## PKP1 Uncharacterized protein in Gallus gallus

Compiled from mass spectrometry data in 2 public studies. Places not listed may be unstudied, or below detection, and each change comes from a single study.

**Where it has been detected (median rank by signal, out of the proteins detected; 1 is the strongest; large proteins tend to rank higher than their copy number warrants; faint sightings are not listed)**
bursa of Fabricius (Gallus gallus with Reticuloendotheliosis virus) [no. 1000 of 5600 (1 study)]

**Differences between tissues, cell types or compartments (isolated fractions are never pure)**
migrasomes (collagen) vs cell body — Gallus gallus embryo cells — 2.3-fold lower (n=3)
migrasomes (trypsin) vs cell body — Gallus gallus embryo cells — 2.4-fold lower (n=2)